## Staphylococcus aureus Tetrapyrrole methylase family protein (SAUSA300_0483)

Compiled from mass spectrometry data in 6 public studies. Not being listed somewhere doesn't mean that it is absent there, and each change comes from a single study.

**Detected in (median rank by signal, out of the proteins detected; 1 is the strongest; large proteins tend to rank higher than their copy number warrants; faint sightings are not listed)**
* cultured cells: rank 840 of 1400 (6 studies, 480 to 1100)

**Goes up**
* growth on bovine serum vs growth on BHI [Staphylococcus aureus JE2 (MRSA) cultures grown on agar]: 3.2-fold (n=5)

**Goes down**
* 16 h vs 3 h of growth [cells of Staphylococcus aureus USA300 LAC grown in TSB]: 1.6-fold (n=4)
* 16 h vs 3 h of growth [secreted proteins from Staphylococcus aureus USA300 LAC cultures grown in TSB]: 2.4-fold (n=4)
* growth in milk vs growth on bovine serum [Staphylococcus aureus JE2 (MRSA) cultures grown on agar]: 2.3-fold (n=5)

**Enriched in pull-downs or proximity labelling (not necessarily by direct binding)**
* 3 µM L15 probe vs DMSO [Staphylococcus aureus USA300 Lac (JE2) cells, UV-irradiated, biotin-clicked and streptavidin-enriched]: 2.8-fold (n=4)
* 6 µM L15 probe vs DMSO [Staphylococcus aureus USA300 Lac (JE2) cells, UV-irradiated, biotin-clicked and streptavidin-enriched]: 3-fold (n=4)